## I79_015621 – eIF5-mimic protein 1, Cricetulus griseus

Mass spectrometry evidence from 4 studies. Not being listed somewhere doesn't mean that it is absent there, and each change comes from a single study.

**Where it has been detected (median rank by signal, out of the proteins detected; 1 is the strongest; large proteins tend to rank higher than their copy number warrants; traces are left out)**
- CHO-K1 cells — no. 450 of 4400 (3 studies, 270 to 540)
- CHO-K1GS cells — no. 480 of 4700 (1 study)

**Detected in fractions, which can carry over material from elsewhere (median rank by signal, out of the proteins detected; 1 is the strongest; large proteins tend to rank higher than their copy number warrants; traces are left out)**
- CHO cells, subcellular fractions pooled — no. 700 of 4600 (1 study)